Title: Rattus norvegicus Klhl22 – Kelch-like protein 22 [D3ZZC3]

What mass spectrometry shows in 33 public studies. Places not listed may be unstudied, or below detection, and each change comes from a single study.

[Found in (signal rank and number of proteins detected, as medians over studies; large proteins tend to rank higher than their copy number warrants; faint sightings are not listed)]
• RCS cells | rank 1200 of 3400 (1 study)
• lateral septum | rank 1600 of 3800 (1 study)
• INS-1 832/13 cells | rank 1600 of 3200 (1 study)
• heart primordium | rank 2400 of 7200 (1 study)
• primitive heart tube | rank 2400 of 7100 (1 study)
• cortical neurons | rank 2100 of 4700 (1 study)
• spinal cord | rank 2600 of 6200 (3 studies, 2300 to 4800)
• INS-1 cells | rank 2300 of 4600 (1 study)
• astrocytes | rank 2100 of 3700 (1 study)
• right atrium | rank 2700 of 5700 (1 study)
• frontal cortex | rank 2700 of 5800 (2 studies, 2300 to 3100)
• hippocampus | rank 2700 of 5600 (5 studies, 2600 to 3900)
• heart | rank 2800 of 5700 (2 studies, 2600 to 3000)
• medial amygdala | rank 2600 of 4500 (1 study)
• left atrium | rank 2900 of 5600 (1 study)
• oligodendrocyte precursor cells | rank 2300 of 3400 (1 study)
• kidney | rank 3400 of 7600 (2 studies, 2700 to 4200)
• neurointermediate lobe of pituitary | rank 3600 of 7400 (2 studies, 2600 to 4600)
• left ventricle | rank 3100 of 5400 (1 study)
• cerebral cortex | rank 2600 of 3900 (1 study)
• right ventricle | rank 3200 of 5300 (1 study)
• INS-1E cells | rank 4500 of 10000 (1 study)
• bone marrow mesenchymal stromal cells | rank 4000 of 7300 (1 study)
• kidney tubules | rank 3800 of 5900 (1 study)

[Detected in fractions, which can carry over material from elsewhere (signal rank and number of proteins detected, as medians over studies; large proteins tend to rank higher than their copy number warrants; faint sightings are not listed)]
• frontal cortex, synaptosomes | rank 2000 of 6700 (1 study)

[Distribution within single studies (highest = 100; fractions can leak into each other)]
• fractions of INS-1E cells: cytoplasm 100, nucleus 59, whole 51, membranes 27

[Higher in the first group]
• membrane-enriched fraction of rat L6 myoblast cell line differentiated into myotubes | 3 days of differentiation vs undifferentiated myoblasts | 1.5x (n=3)
• membrane-enriched fraction of rat L6 myoblast cell line differentiated into myotubes | 7-day myotubes vs undifferentiated myoblasts | 2.1x (n=3)

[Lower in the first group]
• rat alveolar macrophage NR8383 cells | iE-DAP with CDX vs iE-DAP alone | 1.5x (n=4)
• spinal cord of adult Sprague-Dawley rats | cryoapplication spinal cord injury site vs intact (15 h) | 1.7x (n=2)

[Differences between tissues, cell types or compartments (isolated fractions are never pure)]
• Rattus norvegicus INS-1E cells | cytoplasm vs total lysate | 1.5x higher (n=3)
• Rattus norvegicus INS-1E cells | membrane fraction vs total lysate | 2.2x lower (n=3)

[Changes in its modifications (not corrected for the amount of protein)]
• S18 phosphorylation (D3ZZC3): differentiated rat L6 myotubes | thapsigargin vs untreated | 5.5x higher (n=4)
• S18 phosphorylation (D3ZZC3): differentiated rat L6 myotubes | hyperosmotic stress vs untreated | 1.9x higher (n=3)